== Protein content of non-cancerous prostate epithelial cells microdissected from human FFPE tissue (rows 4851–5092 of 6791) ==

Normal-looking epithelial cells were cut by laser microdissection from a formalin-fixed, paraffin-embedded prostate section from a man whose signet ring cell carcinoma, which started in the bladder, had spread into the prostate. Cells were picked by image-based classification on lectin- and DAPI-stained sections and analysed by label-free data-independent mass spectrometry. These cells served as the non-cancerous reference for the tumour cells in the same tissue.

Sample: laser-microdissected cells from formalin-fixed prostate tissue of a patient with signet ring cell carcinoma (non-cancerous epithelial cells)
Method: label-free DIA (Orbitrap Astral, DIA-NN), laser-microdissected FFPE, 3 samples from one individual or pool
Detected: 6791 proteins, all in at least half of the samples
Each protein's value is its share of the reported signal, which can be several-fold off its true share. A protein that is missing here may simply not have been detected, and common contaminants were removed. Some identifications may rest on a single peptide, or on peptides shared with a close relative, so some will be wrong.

ACOT7 (Cytosolic acyl coenzyme A thioester hydrolase) [O00154]: 15 ppm; TAF2 (Transcription initiation factor TFIID subunit 2) [Q6P1X5]: 15 ppm; STX3 (Syntaxin-3) [Q13277]: 15 ppm; FXN (Frataxin, mitochondrial) [Q16595]: 15 ppm; RASEF (Ras and EF-hand domain-containing protein) [Q8IZ41]: 15 ppm; MDC1 (Mediator of DNA damage checkpoint protein 1) [Q14676]: 15 ppm; PANK1 (Pantothenate kinase 1) [Q8TE04]: 15 ppm; EHMT1 (Histone-lysine N-methyltransferase EHMT1) [Q9H9B1]: 15 ppm; SLC44A1 (Choline transporter-like protein 1) [Q8WWI5]: 15 ppm; WDR5 (WD repeat-containing protein 5) [P61964]: 15 ppm; SSR3 (Translocon-associated protein subunit gamma) [Q9UNL2]: 15 ppm; POLR2D (DNA-directed RNA polymerase II subunit RPB4) [O15514]: 15 ppm; C1S (Complement C1s subcomponent) [P09871]: 15 ppm; SBNO1 (Protein strawberry notch homolog 1) [A3KN83]: 15 ppm; TBC1D22A (TBC1 domain family member 22A) [Q8WUA7]: 15 ppm; BACE2 (Beta-secretase 2) [Q9Y5Z0]: 15 ppm, seen in 2 of 3; SRCIN1 (SRC kinase signaling inhibitor 1) [Q9C0H9]: 15 ppm; GNPTAB (N-acetylglucosamine-1-phosphotransferase subunits alpha/beta) [Q3T906]: 15 ppm; PPP4R3B (Serine/threonine-protein phosphatase 4 regulatory subunit 3B) [Q5MIZ7]: 15 ppm; SOS1 (Son of sevenless homolog 1) [Q07889]: 15 ppm; BCL2L1 (Bcl-2-like protein 1) [Q07817]: 15 ppm; RGN (Regucalcin) [Q15493]: 15 ppm; IRS2 (Insulin receptor substrate 2) [Q9Y4H2]: 15 ppm; NRBP2 (Nuclear receptor-binding protein 2) [Q9NSY0]: 15 ppm; SLC35E1 (Solute carrier family 35 member E1) [Q96K37]: 15 ppm.
WDR24 (GATOR2 complex protein WDR24) [Q96S15]: 15 ppm; NME6 (Nucleoside diphosphate kinase 6) [O75414]: 15 ppm; HK2 (Hexokinase-2) [P52789]: 15 ppm; MPHOSPH6 (M-phase phosphoprotein 6) [Q99547]: 15 ppm; S100A8 (Protein S100-A8) [P05109]: 15 ppm; NUP188 (Nucleoporin NUP188) [Q5SRE5]: 15 ppm; TRMU (Mitochondrial tRNA-specific 2-thiouridylase 1) [O75648]: 15 ppm; GIMAP4 (GTPase IMAP family member 4) [Q9NUV9]: 15 ppm; ARHGAP27 (Rho GTPase-activating protein 27) [Q6ZUM4]: 15 ppm; DCTD (Deoxycytidylate deaminase) [P32321]: 15 ppm; ZNF622 (Cytoplasmic 60S subunit biogenesis factor ZNF622) [Q969S3]: 15 ppm; POLR3C (DNA-directed RNA polymerase III subunit RPC3) [Q9BUI4]: 15 ppm; SNRPC (U1 small nuclear ribonucleoprotein C) [P09234]: 15 ppm; POLR1B (DNA-directed RNA polymerase I subunit RPA2) [Q9H9Y6]: 15 ppm; PRKCI (Protein kinase C iota type) [P41743]: 15 ppm; FAM135A (Protein FAM135A) [Q9P2D6]: 15 ppm; NKX3-1 (Homeobox protein Nkx-3.1) [Q99801]: 15 ppm; HAT1 (Histone acetyltransferase type B catalytic subunit) [O14929]: 15 ppm; RWDD2A (RWD domain-containing protein 2A) [Q9UIY3]: 15 ppm; SAP30L (Histone deacetylase complex subunit SAP30L) [Q9HAJ7]: 15 ppm; GFOD2 (Glucose-fructose oxidoreductase domain-containing protein 2) [Q3B7J2]: 15 ppm; KCNN4 (Intermediate conductance calcium-activated potassium channel protein 4) [O15554]: 15 ppm; SCRN2 (Secernin-2) [Q96FV2]: 15 ppm; TRAPPC11 (Trafficking protein particle complex subunit 11) [Q7Z392]: 15 ppm; NMI (N-myc-interactor) [Q13287]: 15 ppm.
RALGAPA1 (Ral GTPase-activating protein subunit alpha-1) [Q6GYQ0]: 15 ppm; CDC37L1 (Hsp90 co-chaperone Cdc37-like 1) [Q7L3B6]: 15 ppm; DYRK1A (Dual specificity tyrosine-phosphorylation-regulated kinase 1A) [Q13627]: 15 ppm; ATG2B (Autophagy-related protein 2 homolog B) [Q96BY7]: 15 ppm; TBCEL (Tubulin-specific chaperone cofactor E-like protein) [Q5QJ74]: 15 ppm; TUSC3 (Dolichyl-diphosphooligosaccharide--protein glycosyltransferase subunit TUSC3) [Q13454]: 15 ppm; DNAJC2 (DnaJ homolog subfamily C member 2) [Q99543]: 15 ppm; RNF141 (RING finger protein 141) [Q8WVD5]: 15 ppm; MMGT1 (ER membrane protein complex subunit 5) [Q8N4V1]: 15 ppm; NT5DC2 (5'-nucleotidase domain-containing protein 2) [Q9H857]: 15 ppm; FAM234B (Protein FAM234B) [A2RU67]: 15 ppm; EDEM3 (ER degradation-enhancing alpha-mannosidase-like protein 3) [Q9BZQ6]: 15 ppm; CD46 (Membrane cofactor protein) [P15529]: 15 ppm; HLCS (Biotin--protein ligase) [P50747]: 15 ppm; VMA22 (Vacuolar ATPase assembly protein VMA22) [Q96NT0]: 15 ppm; C1orf122 (Uncharacterized protein C1orf122) [Q6ZSJ8]: 15 ppm; SMPD3 (Sphingomyelin phosphodiesterase 3) [Q9NY59]: 15 ppm; CKM (Creatine kinase M-type) [P06732]: 15 ppm; GPN1 (GPN-loop GTPase 1) [Q9HCN4]: 15 ppm; PPP3CB (Serine/threonine-protein phosphatase 2B catalytic subunit beta isoform) [P16298]: 15 ppm; REL (Proto-oncogene c-Rel) [Q04864]: 15 ppm; SYNE3 (Nesprin-3) [Q6ZMZ3]: 15 ppm; RILPL1 (RILP-like protein 1) [Q5EBL4]: 15 ppm; RBMS1 (RNA-binding motif, single-stranded-interacting protein 1) [P29558]: 15 ppm; SENP3 (Sentrin-specific protease 3) [Q9H4L4]: 15 ppm.
PALMD (Palmdelphin) [Q9NP74]: 15 ppm; JMJD6 (Bifunctional arginine demethylase and lysyl-hydroxylase JMJD6) [Q6NYC1]: 15 ppm; PPP1R3D (Protein phosphatase 1 regulatory subunit 3D) [O95685]: 15 ppm; WDR74 (WD repeat-containing protein 74) [Q6RFH5]: 15 ppm; DDX60 (Probable ATP-dependent RNA helicase DDX60) [Q8IY21]: 15 ppm; UBR7 (Putative E3 ubiquitin-protein ligase UBR7) [Q8N806]: 15 ppm; AGFG2 (Arf-GAP domain and FG repeat-containing protein 2) [O95081]: 15 ppm; IMP3 (U3 small nucleolar ribonucleoprotein protein IMP3) [Q9NV31]: 15 ppm; DCUN1D1 (DCN1-like protein 1) [Q96GG9]: 15 ppm; DPYD (Dihydropyrimidine dehydrogenase [NADP(+)]) [Q12882]: 15 ppm; NECTIN1 (Nectin-1) [Q15223]: 15 ppm; DNTTIP2 (Deoxynucleotidyltransferase terminal-interacting protein 2) [Q5QJE6]: 15 ppm; MTHFSD (Methenyltetrahydrofolate synthase domain-containing protein) [Q2M296]: 15 ppm; THNSL2 (Threonine synthase-like 2) [Q86YJ6]: 15 ppm; CCNYL1 (Cyclin-Y-like protein 1) [Q8N7R7]: 15 ppm; ARAP1 (Arf-GAP with Rho-GAP domain, ANK repeat and PH domain-containing protein 1) [Q96P48]: 15 ppm; HCCS (Holocytochrome c-type synthase) [P53701]: 15 ppm; ACYP1 (Acylphosphatase-1) [P07311]: 15 ppm; IL21 (Interleukin-21) [Q9HBE4]: 15 ppm, seen in 2 of 3; CENPC (Centromere protein C) [Q03188]: 15 ppm; PDCL (Phosducin-like protein) [Q13371]: 15 ppm; JAGN1 (Protein jagunal homolog 1) [Q8N5M9]: 15 ppm; UBE2E1/UBE2E3/UBE2E2 (Ubiquitin-conjugating enzyme E2 E1) [P51965]: 15 ppm; CHKA (Choline kinase alpha) [P35790]: 15 ppm; ALG14 (UDP-N-acetylglucosamine transferase subunit ALG14) [Q96F25]: 15 ppm.
NUFIP2 (FMR1-interacting protein NUFIP2) [Q7Z417]: 15 ppm; TMC5 (Transmembrane channel-like protein 5) [Q6UXY8]: 15 ppm; MORC3 (MORC family CW-type zinc finger protein 3) [Q14149]: 15 ppm; CSNK1G3 (Casein kinase I isoform gamma-3) [Q9Y6M4]: 15 ppm; LONP2 (Lon protease homolog 2, peroxisomal) [Q86WA8]: 15 ppm; SLC25A46 (Mitochondrial outer membrane protein SLC25A46) [Q96AG3]: 15 ppm; INTS10 (Integrator complex subunit 10) [Q9NVR2]: 15 ppm; NCDN (Neurochondrin) [Q9UBB6]: 15 ppm; DCAF11 (DDB1- and CUL4-associated factor 11) [Q8TEB1]: 15 ppm; PROM2 (Prominin-2) [Q8N271]: 15 ppm; PHC3 (Polyhomeotic-like protein 3) [Q8NDX5]: 15 ppm; TBC1D13 (TBC1 domain family member 13) [Q9NVG8]: 15 ppm; CLIP2 (CAP-Gly domain-containing linker protein 2) [Q9UDT6]: 15 ppm; DVL2 (Segment polarity protein dishevelled homolog DVL-2) [O14641]: 15 ppm; DPH1 (2-(3-amino-3-carboxypropyl)histidine synthase subunit 1) [Q9BZG8]: 15 ppm; KCMF1 (E3 ubiquitin-protein ligase KCMF1) [Q9P0J7]: 15 ppm; MID1 (E3 ubiquitin-protein ligase Midline-1) [O15344]: 15 ppm; WDR46 (WD repeat-containing protein 46) [O15213]: 15 ppm; ANKRD28 (Serine/threonine-protein phosphatase 6 regulatory ankyrin repeat subunit A) [O15084]: 15 ppm; PISD (Phosphatidylserine decarboxylase proenzyme, mitochondrial) [Q9UG56]: 15 ppm; MCRIP1 (Mapk-regulated corepressor-interacting protein 1) [C9JLW8]: 15 ppm; PPP2R5C (Serine/threonine-protein phosphatase 2A 56 kDa regulatory subunit gamma isoform) [Q13362]: 15 ppm; PADI2 (Protein-arginine deiminase type-2) [Q9Y2J8]: 15 ppm; WWOX (WW domain-containing oxidoreductase) [Q9NZC7]: 15 ppm; LRRC14 (Leucine-rich repeat-containing protein 14) [Q15048]: 15 ppm.
RNF126 (E3 ubiquitin-protein ligase RNF126) [Q9BV68]: 15 ppm; MYO9B (Unconventional myosin-IXb) [Q13459]: 15 ppm; ZMYND8 (MYND-type zinc finger-containing chromatin reader ZMYND8) [Q9ULU4]: 15 ppm; RMDN2 (Regulator of microtubule dynamics protein 2) [Q96LZ7]: 15 ppm; IPO11 (Importin-11) [Q9UI26]: 15 ppm; COQ5 (2-methoxy-6-polyprenyl-1,4-benzoquinol methylase, mitochondrial) [Q5HYK3]: 15 ppm; ST14 (Suppressor of tumorigenicity 14 protein) [Q9Y5Y6]: 15 ppm; WNT9B (Protein Wnt-9b) [O14905]: 14 ppm, seen in 2 of 3; EXOC6B (Exocyst complex component 6B) [Q9Y2D4]: 14 ppm; SPEN (Msx2-interacting protein) [Q96T58]: 14 ppm; IRAK1 (Interleukin-1 receptor-associated kinase 1) [P51617]: 14 ppm; CC2D1B (Coiled-coil and C2 domain-containing protein 1B) [Q5T0F9]: 14 ppm; RBBP8 (DNA endonuclease RBBP8) [Q99708]: 14 ppm; CASZ1 (Zinc finger protein castor homolog 1) [Q86V15]: 14 ppm; SPTY2D1 (Protein SPT2 homolog) [Q68D10]: 14 ppm; EIF2AK3 (Eukaryotic translation initiation factor 2-alpha kinase 3) [Q9NZJ5]: 14 ppm; CDC27 (Cell division cycle protein 27 homolog) [P30260]: 14 ppm; LTN1 (E3 ubiquitin-protein ligase listerin) [O94822]: 14 ppm; NAB2 (NGFI-A-binding protein 2) [Q15742]: 14 ppm; CEP43 (Centrosomal protein 43) [O95684]: 14 ppm; CCNH (Cyclin-H) [P51946]: 14 ppm; POLR3F (DNA-directed RNA polymerase III subunit RPC6) [Q9H1D9]: 14 ppm; TRIM38 (E3 ubiquitin-protein ligase TRIM38) [O00635]: 14 ppm; SLC4A1AP (Kanadaptin) [Q9BWU0]: 14 ppm; ORC2 (Origin recognition complex subunit 2) [Q13416]: 14 ppm.
CXXC1 (CXXC-type zinc finger protein 1) [Q9P0U4]: 14 ppm; SNX4 (Sorting nexin-4) [O95219]: 14 ppm; RBPMS (RNA-binding protein with multiple splicing) [Q93062]: 14 ppm, seen in 2 of 3; SMG9 (Nonsense-mediated mRNA decay factor SMG9) [Q9H0W8]: 14 ppm; TEAD3 (Transcriptional enhancer factor TEF-5) [Q99594]: 14 ppm; PTGDS (Prostaglandin-H2 D-isomerase) [P41222]: 14 ppm; NLE1 (Notchless protein homolog 1) [Q9NVX2]: 14 ppm; MSH3 (DNA mismatch repair protein Msh3) [P20585]: 14 ppm; WLS (Protein wntless homolog) [Q5T9L3]: 14 ppm; UTP15 (U3 small nucleolar RNA-associated protein 15 homolog) [Q8TED0]: 14 ppm; WIZ (Protein Wiz) [O95785]: 14 ppm; CDC42BPG (Serine/threonine-protein kinase MRCK gamma) [Q6DT37]: 14 ppm; TMED8 (Protein TMED8) [Q6PL24]: 14 ppm; PPP1R14B (Protein phosphatase 1 regulatory subunit 14B) [Q96C90]: 14 ppm; CCDC51 (Mitochondrial potassium channel) [Q96ER9]: 14 ppm; MAP1B (Microtubule-associated protein 1B) [P46821]: 14 ppm; KIAA0930 (Uncharacterized protein KIAA0930) [Q6ICG6]: 14 ppm; PIAS1 (E3 SUMO-protein ligase PIAS1) [O75925]: 14 ppm; SYNJ1 (Synaptojanin-1) [O43426]: 14 ppm, seen in 2 of 3; C8A (Complement component C8 alpha chain) [P07357]: 14 ppm; UBIAD1 (UbiA prenyltransferase domain-containing protein 1) [Q9Y5Z9]: 14 ppm; SERINC1 (Serine incorporator 1) [Q9NRX5]: 14 ppm; FBXO3 (F-box only protein 3) [Q9UK99]: 14 ppm; GORAB (RAB6-interacting golgin) [Q5T7V8]: 14 ppm; ARHGEF18 (Rho guanine nucleotide exchange factor 18) [Q6ZSZ5]: 14 ppm.
ANKS6 (Ankyrin repeat and SAM domain-containing protein 6) [Q68DC2]: 14 ppm, seen in 2 of 3; LDB2/LDB1 (LIM domain-binding protein 2) [O43679]: 14 ppm; AP1S2 (Isoform of P56377, AP complex subunit sigma) [H7BZG6]: 14 ppm; RSRC2 (Arginine/serine-rich coiled-coil protein 2) [Q7L4I2]: 14 ppm; DHX8 (ATP-dependent RNA helicase DHX8) [Q14562]: 14 ppm; ALG12 (Dol-P-Man:Man(7)GlcNAc(2)-PP-Dol alpha-1,6-mannosyltransferase) [Q9BV10]: 14 ppm; KIDINS220 (Kinase D-interacting substrate of 220 kDa) [Q9ULH0]: 14 ppm; RFC1 (Replication factor C subunit 1) [P35251]: 14 ppm; LSM5 (U6 snRNA-associated Sm-like protein LSm5) [Q9Y4Y9]: 14 ppm; AAMP (Angio-associated migratory cell protein) [Q13685]: 14 ppm; FAM120C (Constitutive coactivator of PPAR-gamma-like protein 2) [Q9NX05]: 14 ppm; BTAF1 (TATA-binding protein-associated factor 172) [O14981]: 14 ppm; MTARC1 (Mitochondrial amidoxime-reducing component 1) [Q5VT66]: 14 ppm; TRIM65 (E3 ubiquitin-protein ligase TRIM65) [Q6PJ69]: 14 ppm; TMEM121B (Transmembrane protein 121B) [Q9BXQ6]: 14 ppm; EFEMP2 (EGF-containing fibulin-like extracellular matrix protein 2) [O95967]: 14 ppm; SPG7 (Mitochondrial inner membrane m-AAA protease component paraplegin) [Q9UQ90]: 14 ppm; EIF4E2 (Eukaryotic translation initiation factor 4E type 2) [O60573]: 14 ppm; SMPD1 (Sphingomyelin phosphodiesterase) [P17405]: 14 ppm; DNAJC16 (DnaJ homolog subfamily C member 16) [Q9Y2G8]: 14 ppm; FGGY (FGGY carbohydrate kinase domain-containing protein) [Q96C11]: 14 ppm; KDM2A (Lysine-specific demethylase 2A) [Q9Y2K7]: 14 ppm; MAP2 (Microtubule-associated protein 2) [P11137]: 14 ppm; CGGBP1 (CGG triplet repeat-binding protein 1) [Q9UFW8]: 14 ppm; RAI1 (Retinoic acid-induced protein 1) [Q7Z5J4]: 14 ppm.
MYO5A (Unconventional myosin-Va) [Q9Y4I1]: 14 ppm; ABHD4 ((Lyso)-N-acylphosphatidylethanolamine lipase) [Q8TB40]: 14 ppm; NOL6 (Nucleolar protein 6) [Q9H6R4]: 14 ppm; RBM6 (RNA-binding protein 6) [P78332]: 14 ppm; BLOC1S5 (Biogenesis of lysosome-related organelles complex 1 subunit 5) [Q8TDH9]: 14 ppm; BAG1 (BAG family molecular chaperone regulator 1) [Q99933]: 14 ppm; FICD (Protein adenylyltransferase FICD) [Q9BVA6]: 14 ppm; SPNS1 (Protein spinster homolog 1) [Q9H2V7]: 14 ppm; MTFMT (Methionyl-tRNA formyltransferase, mitochondrial) [Q96DP5]: 14 ppm; DCTN5 (Dynactin subunit 5) [Q9BTE1]: 14 ppm; PLEKHO2 (Pleckstrin homology domain-containing family O member 2) [Q8TD55]: 14 ppm; APOL3 (Apolipoprotein L3) [O95236]: 14 ppm, seen in 2 of 3; RAB12 (Ras-related protein Rab-12) [Q6IQ22]: 14 ppm; LUC7L (Putative RNA-binding protein Luc7-like 1) [Q9NQ29]: 14 ppm; MANSC1 (MANSC domain-containing protein 1) [Q9H8J5]: 14 ppm; RASSF5 (Ras association domain-containing protein 5) [Q8WWW0]: 14 ppm; ITPR2 (Inositol 1,4,5-trisphosphate-gated calcium channel ITPR2) [Q14571]: 14 ppm; CAAP1 (Caspase activity and apoptosis inhibitor 1) [Q9H8G2]: 14 ppm; DLG5 (Disks large homolog 5) [Q8TDM6]: 14 ppm; THG1L (Probable tRNA(His) guanylyltransferase) [Q9NWX6]: 14 ppm; NT5C3A (Cytosolic 5'-nucleotidase 3A) [Q9H0P0]: 14 ppm; GSTA4 (Glutathione S-transferase A4) [O15217]: 14 ppm; DHRS11 (Dehydrogenase/reductase SDR family member 11) [Q6UWP2]: 14 ppm; AQP2 (Aquaporin-2) [P41181]: 14 ppm, seen in 2 of 3; NOP9 (Nucleolar protein 9) [Q86U38]: 14 ppm.
MT-ND4 (NADH-ubiquinone oxidoreductase chain 4) [P03905]: 14 ppm; JCHAIN (Immunoglobulin J chain) [P01591]: 14 ppm; HSP90AA2P (Heat shock protein HSP 90-alpha A2) [Q14568]: 14 ppm; SLC39A11 (Zinc transporter ZIP11) [Q8N1S5]: 14 ppm; EIF4EBP1 (Eukaryotic translation initiation factor 4E-binding protein 1) [Q13541]: 14 ppm; GEMIN4 (Gem-associated protein 4) [P57678]: 14 ppm; ATN1 (Atrophin-1) [P54259]: 14 ppm; S100A14 (Protein S100-A14) [Q9HCY8]: 14 ppm; PKN1 (Serine/threonine-protein kinase N1) [Q16512]: 14 ppm; BOP1 (Ribosome biogenesis protein BOP1) [Q14137]: 14 ppm; TRAPPC2/TRAPPC2B (Trafficking protein particle complex subunit 2) [P0DI81]: 14 ppm; STK4 (Serine/threonine-protein kinase 4) [Q13043]: 14 ppm; ITM2B (Integral membrane protein 2B) [Q9Y287]: 14 ppm; SETMAR (Histone-lysine N-methyltransferase SETMAR) [Q53H47]: 14 ppm; MTX3 (Metaxin-3) [Q5HYI7]: 14 ppm; CEMIP2 (Cell surface hyaluronidase CEMIP2) [Q9UHN6]: 14 ppm; SMIM7 (Small integral membrane protein 7) [Q9BQ49]: 14 ppm, seen in 2 of 3.